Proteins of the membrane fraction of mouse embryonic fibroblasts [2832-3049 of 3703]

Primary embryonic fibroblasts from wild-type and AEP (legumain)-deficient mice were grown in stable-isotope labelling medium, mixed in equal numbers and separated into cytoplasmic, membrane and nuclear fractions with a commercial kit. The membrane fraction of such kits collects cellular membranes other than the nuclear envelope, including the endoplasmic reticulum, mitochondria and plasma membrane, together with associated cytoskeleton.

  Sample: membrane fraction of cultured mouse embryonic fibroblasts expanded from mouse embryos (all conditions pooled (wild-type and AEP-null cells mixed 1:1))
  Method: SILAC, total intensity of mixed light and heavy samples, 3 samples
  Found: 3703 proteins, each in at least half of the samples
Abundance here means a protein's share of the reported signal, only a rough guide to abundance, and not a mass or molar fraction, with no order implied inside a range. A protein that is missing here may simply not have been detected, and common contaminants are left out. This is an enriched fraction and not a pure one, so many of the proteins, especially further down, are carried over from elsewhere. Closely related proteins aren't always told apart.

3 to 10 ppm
  1810009A15Rik – Uncharacterized protein C11orf98 homolog
  Aaas – Aladin | usual location: nucleus and nuclear pore complex
  Aars2 – Alanine--tRNA ligase, mitochondrial | usual location: mitochondrion
  Abhd12 – Lysophosphatidylserine lipase ABHD12 | usual location: endoplasmic reticulum and mitochondrion
  Abhd14b – Putative protein-lysine deacylase ABHD14B | usual location: cytoplasm and nucleus
  Abitram – Protein Abitram | usual location: nucleus and cell projection
  Abraxas2 – BRISC complex subunit Abraxas 2 | usual location: cytoplasm and nucleus
  Acsl3 – Fatty acid CoA ligase Acsl3 | usual location: mitochondrion and peroxisome
  Actl6a – Actin-like protein 6A | usual location: nucleus
  Acyp1 – Acylphosphatase-1
  Afg3l1 – Mitochondrial inner membrane m-AAA protease component AFG3L1 | usual location: mitochondrion
  Anapc2 – Anaphase-promoting complex subunit 2
  Antxr2 – Anthrax toxin receptor 2 | usual location: membrane
  Apip – Methylthioribulose-1-phosphate dehydratase | usual location: cytoplasm
  Arfgef1/Arfgef2 – Brefeldin A-inhibited guanine nucleotide-exchange protein 1 | usual location: cytoplasm and perinuclear region
  Arhgef7 – Rho guanine nucleotide exchange factor 7 | usual location: cell junction and focal adhesion
  Arpc5l – Actin-related protein 2/3 complex subunit 5-like protein | usual location: cytoplasm and cytoskeleton
  Atl1 – Atlastin-1 | usual location: endoplasmic reticulum and Golgi
  Atp5if1 – ATPase inhibitor, mitochondrial | usual location: mitochondrion
  Atp5pf – ATP synthase peripheral stalk subunit F6, mitochondrial | usual location: mitochondrion
  Auh – Methylglutaconyl-CoA hydratase, mitochondrial | usual location: mitochondrion
  Bckdhb – 2-oxoisovalerate dehydrogenase subunit beta, mitochondrial | usual location: mitochondrion
  Bles03 – UPF0696 protein C11orf68 homolog
  Bola2 – BolA-like protein 2 | usual location: cytoplasm and nucleus
  Borcs5 – BLOC-1-related complex subunit 5 | usual location: lysosome
  Brcc3 – Lys-63-specific deubiquitinase BRCC36 | usual location: nucleus and cytoplasm
  Bud31 – Protein BUD31 homolog | usual location: nucleus
  Cbfb – Core-binding factor subunit beta | usual location: nucleus
  Ccdc51 – Mitochondrial potassium channel | usual location: mitochondrion
  Ccdc90b – Coiled-coil domain-containing protein 90B, mitochondrial | usual location: mitochondrion
  Ccnd3 – G1/S-specific cyclin-D3 | usual location: nucleus and cytoplasm
  Ccnyl1 – Cyclin-Y-like protein 1 | usual location: cell membrane
  Cemip – Cell migration-inducing and hyaluronan-binding protein | usual location: nucleus and cytoplasm
  Chlsn – Cholesin | usual location: secreted
  Ciao1 – Probable cytosolic iron-sulfur protein assembly protein CIAO1 | usual location: cytoplasm
  Ciao2b – Cytosolic iron-sulfur assembly component 2B | usual location: nucleus and cytoplasm
  Coa7 – Cytochrome c oxidase assembly factor 7 | usual location: mitochondrion
  Cog6 – Conserved oligomeric Golgi complex subunit 6 | usual location: Golgi
  Col11a1 – Collagen alpha-1(XI) chain | usual location: secreted and extracellular space
  Commd8 – COMM domain-containing protein 8 | usual location: cytoplasm and nucleus
  Coq3 – Ubiquinone biosynthesis O-methyltransferase, mitochondrial | usual location: mitochondrion
  Coq6 – Ubiquinone biosynthesis monooxygenase COQ6, mitochondrial | usual location: mitochondrion and Golgi
  Csk – Tyrosine-protein kinase CSK | usual location: cytoplasm and cell membrane
  Cst3 – Cystatin-C | usual location: secreted
  Cwc27 – Spliceosome-associated protein CWC27 homolog | usual location: nucleus
  Cyp4f16 – Cytochrome P450 CYP4F16
  Czib – CXXC motif containing zinc binding protein
  Dctn5 – Dynactin subunit 5 | usual location: cytoplasm and cytoskeleton
  Dhx38 – Pre-mRNA-splicing factor ATP-dependent RNA helicase PRP16
  Dnajb6 – DnaJ homolog subfamily B member 6 | usual location: cytoplasm and perinuclear region
  Dpp9 – Dipeptidyl peptidase 9 | usual location: cytoplasm and cytosol
  Dym – Dymeclin | usual location: cytoplasm and Golgi
  Dynlt1 – Dynein light chain Tctex-type 1 | usual location: Golgi and cytoplasm
  Efr3a – Protein EFR3 homolog A | usual location: cell membrane and cytoplasm
  Ehmt1 – Histone-lysine N-methyltransferase EHMT1 | usual location: nucleus and chromosome
  Ei24 – Etoposide-induced protein 2.4 | usual location: nucleus and cytoplasm
  Eif2ak2 – Interferon-induced, double-stranded RNA-activated protein kinase | usual location: cytoplasm and nucleus
  Epb41l1 – Band 4.1-like protein 1 | usual location: cytoplasm and cytoskeleton
  Eps15l1 – Epidermal growth factor receptor substrate 15-like 1 | usual location: cell membrane and nucleus
  Exoc5 – Exocyst complex component 5 | usual location: cytoplasm and midbody
  Exoc6b – Exocyst complex component 6B
  Exosc3 – Exosome complex component RRP40 | usual location: cytoplasm and nucleus
  Exosc5 – Exosome complex component RRP46 | usual location: nucleus and nucleolus
  Exosc6 – Exosome complex component MTR3 | usual location: cytoplasm and nucleus
  Exosc8 – Exosome complex component RRP43 | usual location: cytoplasm and nucleus
  Exosc9 – Exosome complex component RRP45 | usual location: cytoplasm and nucleus
  Fam114a2 – Protein FAM114A2
  Fam136a – Protein FAM136A
  Fam3a – Protein FAM3A | usual location: secreted
  Fam50a – Protein FAM50A | usual location: nucleus
  Fbxw8 – F-box/WD repeat-containing protein 8 | usual location: cytoplasm and perinuclear region
  Fhip2a – FHF complex subunit HOOK interacting protein 2A
  Fryl – FRY like transcription coactivator
  Gabarap/Gabarapl1 – Gamma-aminobutyric acid receptor-associated protein | usual location: cytoplasmic vesicle and autophagosome membrane
  Gale – UDP-glucose 4-epimerase
  Galnt1 – Polypeptide N-acetylgalactosaminyltransferase 1 | usual location: Golgi and secreted
  Get1 – Guided entry of tail-anchored proteins factor 1 | usual location: endoplasmic reticulum
  Gid8 – Glucose-induced degradation protein 8 homolog | usual location: cytoplasm and nucleus
  Glt8d1 – Glycosyltransferase 8 domain-containing protein 1 | usual location: membrane
  Gnai1 – Guanine nucleotide-binding protein G(i) subunit alpha-1 | usual location: nucleus and cytoplasm
  Gng2 – Guanine nucleotide-binding protein G(I)/G(S)/G(O) subunit gamma-2 | usual location: cell membrane
  Gnl1 – Guanine nucleotide-binding protein-like 1
  Gnpda1 – Glucosamine-6-phosphate deaminase 1 | usual location: cytoplasm
  Gopc – Golgi-associated PDZ and coiled-coil motif-containing protein | usual location: cytoplasm and Golgi
  Hacd3 – Very-long-chain (3R)-3-hydroxyacyl-CoA dehydratase 3 | usual location: endoplasmic reticulum
  Hgsnat – Heparan-alpha-glucosaminide N-acetyltransferase | usual location: lysosome
  Higd2a – HIG1 domain family member 2A | usual location: mitochondrion
  Hmbs – Porphobilinogen deaminase | usual location: cytoplasm and cytosol
  Hs1bp3 – HCLS1-binding protein 3
  Hs2st1 – Heparan sulfate 2-O-sulfotransferase 1 | usual location: Golgi
  Igf1r – Insulin-like growth factor 1 receptor | usual location: cell membrane
  Il6st – Interleukin-6 receptor subunit beta | usual location: cell membrane
  Inpp5a – Inositol polyphosphate-5-phosphatase A | usual location: cell membrane and cell projection
  Itpr1 – Inositol 1,4,5-trisphosphate-gated calcium channel ITPR1 | usual location: endoplasmic reticulum and cytoplasmic vesicle
  Jag1 – Protein jagged-1 | usual location: membrane and cell membrane
  Kirrel1 – Kin of IRRE-like protein 1 | usual location: cell membrane
  Laptm4a – Lysosomal-associated transmembrane protein 4A | usual location: endomembrane system and cell membrane
  Lipa – Lysosomal acid lipase/cholesteryl ester hydrolase | usual location: lysosome
  Lrp1b – Low-density lipoprotein receptor-related protein 1B | usual location: membrane
  Ltbp1 – Latent-transforming growth factor beta-binding protein 1 | usual location: secreted and extracellular space
  Luc7l – Putative RNA-binding protein Luc7-like 1
  Lzic – Protein LZIC
  Man2b1 – Lysosomal alpha-mannosidase | usual location: lysosome
  Manbal – Protein MANBAL | usual location: membrane
  Mark3/Mark1 – MAP/microtubule affinity-regulating kinase 3 | usual location: cell membrane and cell projection
  Mccc2 – Methylcrotonoyl-CoA carboxylase beta chain, mitochondrial | usual location: mitochondrion
  Mcub – Calcium uniporter regulatory subunit MCUb, mitochondrial | usual location: mitochondrion
  Mdn1 – Midasin
  Mgrn1 – E3 ubiquitin-protein ligase MGRN1 | usual location: early endosome and cytoplasm
  Micos13 – MICOS complex subunit MIC13 | usual location: mitochondrion
  Mindy1 – Ubiquitin carboxyl-terminal hydrolase MINDY-1
  Mpc1 – Mitochondrial pyruvate carrier 1 | usual location: mitochondrion
  Mpc2 – Mitochondrial pyruvate carrier 2 | usual location: mitochondrion
  Mpdu1 – Mannose-P-dolichol utilization defect 1 protein | usual location: membrane
  Mrpl32 – Large ribosomal subunit protein bL32m | usual location: mitochondrion
  Mrpl51 – Large ribosomal subunit protein mL51 | usual location: mitochondrion
  Mrpl54 – Large ribosomal subunit protein mL54 | usual location: mitochondrion
  Mrpl57 – Large ribosomal subunit protein mL63 | usual location: mitochondrion
  Mrps33 – Small ribosomal subunit protein mS33 | usual location: mitochondrion
  mt-Nd2 – NADH-ubiquinone oxidoreductase chain 2 | usual location: mitochondrion
  Mtfr1l – Mitochondrial fission regulator 1-like | usual location: mitochondrion
  Mycbp – c-Myc-binding protein | usual location: cytoplasm and nucleus
  Myo7a – Unconventional myosin-VIIa | usual location: cytoplasm and cell cortex
  Nbea/Lrba – Neurobeachin | usual location: membrane and endomembrane system
  Ndrg1 – Protein NDRG1 | usual location: cytoplasm and cytosol
  Nf1 – Neurofibromin | usual location: nucleus and nucleolus
  Nmd3 – 60S ribosomal export protein NMD3 | usual location: cytoplasm and nucleus
  Nubpl – Iron-sulfur cluster transfer protein NUBPL | usual location: mitochondrion
  Nudt2 – Bis(5'-nucleosyl)-tetraphosphatase [asymmetrical]
  Nudt21 – Cleavage and polyadenylation specificity factor subunit 5 | usual location: nucleus and cytoplasm
  Nup50 – Nuclear pore complex protein Nup50 | usual location: nucleus and nuclear pore complex
  Osbpl5 – Oxysterol-binding protein-related protein 5 | usual location: endoplasmic reticulum
  Osbpl9 – Oxysterol-binding protein-related protein 9 | usual location: late endosome membrane and Golgi
  Pacc1 – Proton-activated chloride channel | usual location: cell membrane
  Papola/Papolb – Poly(A) polymerase alpha | usual location: nucleus
  Pdxk – Pyridoxal kinase | usual location: cytoplasm and cytosol
  Peak1 – Inactive tyrosine-protein kinase PEAK1 | usual location: cytoplasm and cytoskeleton
  Pfdn1 – Prefoldin subunit 1
  Pfdn4 – Prefoldin subunit 4
  Pgp – Glycerol-3-phosphate phosphatase
  Pih1d1 – PIH1 domain-containing protein 1 | usual location: nucleus
  Pno1 – RNA-binding protein PNO1 | usual location: nucleus and nucleolus
  Polr3a – DNA-directed RNA polymerase
  Ppil1 – Peptidyl-prolyl cis-trans isomerase-like 1 | usual location: nucleus
  Ppp1r12b – Protein phosphatase 1 regulatory subunit 12B | usual location: cytoplasm and cytoskeleton
  Ppp1r12c – Protein phosphatase 1 regulatory subunit 12C | usual location: cytoplasm and cytoskeleton
  Ppp4r3b/Ppp4r3a – Serine/threonine-protein phosphatase 4 regulatory subunit 3B | usual location: cytoplasm and cytoskeleton
  Ppt2 – Lysosomal thioesterase PPT2 | usual location: lysosome
  Prkci – Protein kinase C iota type | usual location: cytoplasm and membrane
  Prpf31 – U4/U6 small nuclear ribonucleoprotein Prp31 | usual location: nucleus and cajal body
  Prps1l1 – Ribose-phosphate pyrophosphokinase
  Psmd10 – 26S proteasome non-ATPase regulatory subunit 10 | usual location: cytoplasm and nucleus
  Psmf1 – Proteasome inhibitor PI31 subunit | usual location: cytoplasm and endoplasmic reticulum
  Ptk2 – Focal adhesion kinase 1 | usual location: cell junction and focal adhesion
  Ptpn9 – Tyrosine-protein phosphatase non-receptor type 9 | usual location: cytoplasm
  Pxk – PX domain-containing protein kinase-like protein | usual location: cytoplasm and cell membrane
  Q8WUR0 – Protein C19orf12 homolog | usual location: mitochondrion and endoplasmic reticulum
  Rab3a – Ras-related protein Rab-3A | usual location: cytoplasm and cytosol
  Rab43 – Ras-related protein Rab-43 | usual location: cytoplasmic vesicle and phagosome
  Rabep1 – Rab GTPase-binding effector protein 1 | usual location: cytoplasm and early endosome
  Reps1 – RalBP1-associated Eps domain-containing protein 1 | usual location: membrane and clathrin-coated pit
  Retreg2 – Reticulophagy regulator 2 | usual location: endoplasmic reticulum
  Rnd3 – Rho-related GTP-binding protein RhoE | usual location: Golgi
  Rpp30 – Ribonuclease P protein subunit p30 | usual location: nucleus and nucleolus
  Rps4l – 40S ribosomal protein S4
  Rptor – Regulatory-associated protein of mTOR | usual location: cytoplasm and lysosome
  Rrp1 – Ribosomal RNA processing protein 1 homolog A | usual location: nucleus and nucleolus
  Rusf1 – RUS family member 1 | usual location: membrane
  Septin9 – Septin-9 | usual location: cytoplasm and cytoskeleton
  Serinc1 – Serine incorporator 1 | usual location: endoplasmic reticulum
  Sf3b6 – Splicing factor 3B subunit 6 | usual location: nucleus
  Sfr1 – Swi5-dependent recombination DNA repair protein 1 homolog | usual location: nucleus
  Shoc2 – Leucine-rich repeat protein SHOC-2 | usual location: cytoplasm and nucleus
  Slc29a1 – Equilibrative nucleoside transporter 1 | usual location: basolateral cell membrane and apical cell membrane
  Slc39a11 – Zinc transporter ZIP11 | usual location: cell membrane and nucleus
  Slc7a6 – Y+L amino acid transporter 2 | usual location: cell membrane
  Slx9 – Ribosome biogenesis protein SLX9 homolog | usual location: nucleus and nucleolus
  Smarca5 – SWI/SNF-related matrix-associated actin-dependent regulator of chromatin subfamily A member 5 | usual location: nucleus and chromosome
  Smg1 – Serine/threonine-protein kinase SMG1 | usual location: nucleus and cytoplasm
  Snf8 – Vacuolar-sorting protein SNF8 | usual location: cytoplasm and endosome membrane
  Snw1 – SNW domain-containing protein 1 | usual location: nucleus
  Spns1 – Protein spinster homolog 1 | usual location: lysosome
  Sra1 – Steroid receptor RNA activator 1 | usual location: nucleus and cytoplasm
  Srp9 – Signal recognition particle 9 kDa protein | usual location: cytoplasm
  Srsf4 – Serine/arginine-rich splicing factor 4 | usual location: nucleus
  Surf2 – Surfeit locus protein 2
  Syap1 – Synapse-associated protein 1 | usual location: cytoplasm and perinuclear region
  Tanc1 – Protein TANC1 | usual location: postsynaptic density
  Tbc1d17 – TBC1 domain family member 17 | usual location: cytoplasmic vesicle and autophagosome
  Tbcc – Tubulin-specific chaperone C | usual location: cytoplasm
  Tgm2 – Protein-glutamine gamma-glutamyltransferase 2 | usual location: cytoplasm and cytosol
  Timm17b – Mitochondrial import inner membrane translocase subunit Tim17-B | usual location: mitochondrion
  Timm22 – Mitochondrial import inner membrane translocase subunit Tim22 | usual location: mitochondrion
  Timmdc1 – Complex I assembly factor TIMMDC1, mitochondrial | usual location: mitochondrion
  Tmem205 – Transmembrane protein 205 | usual location: membrane
  Tmem50a – Transmembrane protein 50A | usual location: membrane
  Tmsb10 – Thymosin beta-10 | usual location: cytoplasm and cytoskeleton
  Tor2a – Torsin-2A | usual location: endoplasmic reticulum
  Tor3a – Torsin-3A | usual location: cytoplasm and endoplasmic reticulum
  Trappc4 – Trafficking protein particle complex subunit 4 | usual location: postsynaptic cell membrane and Golgi
  Trim3 – Tripartite motif-containing protein 3 | usual location: cytoplasm and early endosome
  Trmt112 – Multifunctional methyltransferase subunit TRM112-like protein | usual location: nucleus and nucleoplasm
  Tsen34 – tRNA-splicing endonuclease subunit Sen34 | usual location: nucleus and nucleolus
  Tsr1 – Pre-rRNA-processing protein TSR1 homolog | usual location: nucleus and nucleolus
  Tst – Thiosulfate sulfurtransferase | usual location: mitochondrion
  Ttc39b – Tetratricopeptide repeat protein 39B
  Tvp23b – Golgi apparatus membrane protein TVP23 homolog B | usual location: membrane
  Ublcp1 – Ubiquitin-like domain-containing CTD phosphatase 1 | usual location: nucleus
  Ubqln4 – Ubiquilin-4 | usual location: nucleus and cytoplasm
  Ubxn6 – UBX domain-containing protein 6 | usual location: cytoplasm and cytosol
  Unc119b – Protein unc-119 homolog B | usual location: cell projection and cilium
  Urod – Uroporphyrinogen decarboxylase | usual location: cytoplasm and cytosol
  Vps53 – Vacuolar protein sorting-associated protein 53 homolog | usual location: Golgi and endosome membrane
  Vti1a – Vesicle transport through interaction with t-SNAREs homolog 1A | usual location: Golgi
  Wdfy3 – WD repeat and FYVE domain-containing protein 3 | usual location: nucleus and cytoplasm
  Wdr26 – WD repeat-containing protein 26 | usual location: cytoplasm and nucleus
  Xxylt1 – Xyloside xylosyltransferase 1 | usual location: endoplasmic reticulum
  Yars2 – Tyrosine--tRNA ligase, mitochondrial | usual location: mitochondrion